**Carbamoyl phosphate**

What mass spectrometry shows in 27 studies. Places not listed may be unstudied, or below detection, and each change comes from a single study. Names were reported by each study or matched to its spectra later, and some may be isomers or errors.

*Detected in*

• blood serum (Mus musculus)  2 studies
• cultured cells (Saccharomyces cerevisiae)  2 studies
• cultured cells (Escherichia coli)  1 study
• prostate (Homo sapiens)  1 study
• blood platelets (Homo sapiens)  1 study
• feces (Homo sapiens)  1 study
• peripheral blood mononuclear cells (Homo sapiens)  1 study
• tumor-associated myeloid cells (Homo sapiens)  1 study
• lung tumor (Homo sapiens)  1 study
• MIA PaCa-2 cells (Homo sapiens)  1 study
• clear cell renal cell carcinoma (Homo sapiens)  1 study
• kidney (Homo sapiens)  1 study
• quadriceps muscle (Mus musculus)  1 study
• liver (Mus musculus)  1 study
• lung (Mus musculus)  1 study
• skeletal muscle (tibialis anterior) (Mus musculus)  1 study
• skeletal muscle (upper arm) (Mus musculus)  1 study
• intestinal epithelial cells (Mus musculus)  1 study
• cerebral cortex (Mus musculus)  1 study
• tumor-associated myeloid cells (Mus musculus)  1 study
• retina (Mus musculus)  1 study
• kidney (Mus musculus)  1 study
• microglia (Mus musculus)  1 study
• extensor digitorum longus muscle (Mus musculus)  1 study
• soleus muscle (Mus musculus)  1 study
• T cells (Mus musculus)  1 study
• infected red blood cells (Plasmodium falciparum with Homo sapiens)  1 study
• cultured cells (Trypanosoma brucei brucei)  1 study

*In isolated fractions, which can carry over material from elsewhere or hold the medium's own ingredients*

• cardiac fibroblasts, culture medium (Homo sapiens)  1 study
• culture medium (Mus musculus)  1 study

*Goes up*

• activated CD8+ T cells from mouse spleen and lymph nodes, cultured in vitro; serine-free vs serine-replete medium, in GOT1 knockout cells: 2.8× (n=3)
• met6 knockout Saccharomyces cerevisiae CEN.PK cells; 2 h methionine removal vs 0 h (methionine-supplemented): 2.7× (n=3)
• met6 knockout Saccharomyces cerevisiae CEN.PK cells; 4 h methionine removal vs 0 h (methionine-supplemented): 20× (n=3)
• met6 knockout Saccharomyces cerevisiae CEN.PK cells; 15 h methionine removal vs 0 h (methionine-supplemented): 25× (n=3)
• SAM1 SAM2 double-knockout Saccharomyces cerevisiae cells (CEN.PK); 2 h after SAM withdrawal vs 0 h: 2.9× (n=3)
• SAM1 SAM2 double-knockout Saccharomyces cerevisiae cells (CEN.PK); 4 h after SAM withdrawal vs 0 h: 14× (n=3)
• SAM1 SAM2 double-knockout Saccharomyces cerevisiae cells (CEN.PK); 6 h after SAM withdrawal vs 0 h: 31× (n=3)
• SAM1 SAM2 double-knockout Saccharomyces cerevisiae cells (CEN.PK); 15 h after SAM withdrawal vs 0 h: 42× (n=3)
• culture medium conditioned by activated mouse OT-I CD8+ T cells vs cell culture medium without cells, incubated for 10 h; medium after 10 h of activated T cell culture vs blank medium at 10 h: 2× (n=3)
• culture medium conditioned by activated mouse OT-I CD8+ T cells vs cell culture medium without cells, incubated for 30 h; medium after 30 h of activated T cell culture vs blank medium at 30 h: 2.5× (n=3)
• culture medium conditioned by activated mouse OT-I CD8+ T cells vs cell culture medium without cells, incubated for 48 h; medium after 48 h of activated T cell culture vs blank medium at 48 h: 3.2× (n=3)

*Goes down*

• activated CD8+ T cells from mouse spleen and lymph nodes, cultured in vitro; GOT1 knockout vs wild type, in serine-replete medium: 2.3× (n=3)